Oryza sativa Os06g0562600 (T-complex protein 1 subunit epsilon)

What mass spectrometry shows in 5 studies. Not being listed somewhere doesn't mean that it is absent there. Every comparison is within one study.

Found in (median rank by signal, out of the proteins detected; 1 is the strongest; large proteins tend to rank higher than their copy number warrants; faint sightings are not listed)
- leaf	no. 570 of 7500 (3 studies, 520 to 730)
- shoot (Oryza sativa with Rhizoctonia solani)	no. 470 of 4300 (1 study)
- shoot	no. 480 of 4300 (1 study)
- seedling	no. 560 of 4200 (1 study)
- seed	no. 740 of 6000 (1 study)

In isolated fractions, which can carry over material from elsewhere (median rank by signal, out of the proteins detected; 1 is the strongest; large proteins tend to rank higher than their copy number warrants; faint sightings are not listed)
- shoot, extracellular vesicles	no. 770 of 3900 (1 study)
- shoot, extracellular vesicles (Oryza sativa with Rhizoctonia solani)	no. 950 of 3300 (1 study)